## Zfp998 (Zinc finger protein 998) in Mus musculus

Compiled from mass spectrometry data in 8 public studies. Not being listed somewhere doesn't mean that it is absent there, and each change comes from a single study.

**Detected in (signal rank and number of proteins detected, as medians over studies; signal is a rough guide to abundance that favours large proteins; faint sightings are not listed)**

  embryonic stem cells | no. 3500 of 7200 (3 studies, 3400 to 4800)

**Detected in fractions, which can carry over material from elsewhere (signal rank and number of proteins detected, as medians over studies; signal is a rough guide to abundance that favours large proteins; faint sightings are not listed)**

  embryonic stem cells, chromatin | no. 1800 of 7900 (1 study)

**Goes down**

  72 h of epiblast-like cell induction vs untreated, in mouse embryonic stem cells (E14TG2a) differentiated towards epiblast-like cells: 4-fold (n=4)
  72 h vs 0 h, in mouse embryonic stem cell-derived gastruloids: 1.9-fold (n=3)
  120 h vs 0 h, in mouse embryonic stem cell-derived gastruloids: quantified only in 0 h (n=3)

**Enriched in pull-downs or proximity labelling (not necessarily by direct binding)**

  TET1 pull-down from wild-type cells vs Tet1 knockout cells, in anti-TET1 ChIP-MS pull-downs from mouse embryonic stem cells grown in serum plus LIF: 2.5-fold (n=3)
  biotin-MBD2a pull-down vs control pull-down, in streptavidin pull-downs from nuclear extracts of mouse embryonic stem cells: 2.6-fold (n=3)
  KLF5 antibody pull-down vs IgG control, in anti-KLF5 and control IgG immunoprecipitations from mouse E14 embryonic stem cells: 62-fold (n=3)